**Transmembrane and ubiquitin-like domain-containing protein 1 (Tmub1), Rattus norvegicus**

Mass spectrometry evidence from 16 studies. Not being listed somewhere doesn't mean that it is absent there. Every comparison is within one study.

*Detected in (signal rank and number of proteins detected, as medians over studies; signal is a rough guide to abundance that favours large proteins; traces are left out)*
spinal cord  #2400 of 6200 (3 studies, 2000 to 3400)
kidney tubules  #2400 of 5900 (1 study)
glomerulus  #2500 of 6200 (1 study)
heart  #2800 of 4600 (1 study)
submandibular gland  #3200 of 4700 (1 study)
NR8383 cells  #3600 of 6000 (1 study)
hippocampus  #4200 of 8000 (3 studies, 3600 to 6000)
kidney  #4400 of 7600 (2 studies, 4100 to 4700)
neurointermediate lobe of pituitary  #4200 of 6800 (1 study)
bone marrow mesenchymal stromal cells  #4500 of 7300 (1 study)
INS-1E cells  #7000 of 10000 (1 study)

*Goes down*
7-day myotubes vs undifferentiated myoblasts, in membrane-enriched fraction of rat L6 myoblast cell line differentiated into myotubes: 1.5-fold (n=3)